## Trypanosoma cruzi Putative Flagellar attachment zone protein 1 (C4B63_20g302) [A0A2V2VHR4]

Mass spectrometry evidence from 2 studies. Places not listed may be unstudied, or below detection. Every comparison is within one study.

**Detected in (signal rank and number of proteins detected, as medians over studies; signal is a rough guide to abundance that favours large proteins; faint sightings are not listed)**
cultured cells (Trypanosoma cruzi with Rattus norvegicus) | no. 250 of 3100 (1 study)
cultured cells | no. 460 of 3200 (1 study)
trypomastigotes | no. 440 of 2300 (1 study)

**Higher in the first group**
Trypanosoma cruzi Sylvio X10 metacyclic trypomastigotes purified from culture vs Trypanosoma cruzi Sylvio X10 epimastigotes from axenic culture | metacyclic trypomastigotes vs epimastigotes | 1.9-fold (n=4)
Trypanosoma cruzi Sylvio X10 amastigotes purified from infected H9-C2 cardiomyocyte cultures vs Trypanosoma cruzi Sylvio X10 epimastigotes from axenic culture | amastigotes vs epimastigotes | 1.9-fold (n=4)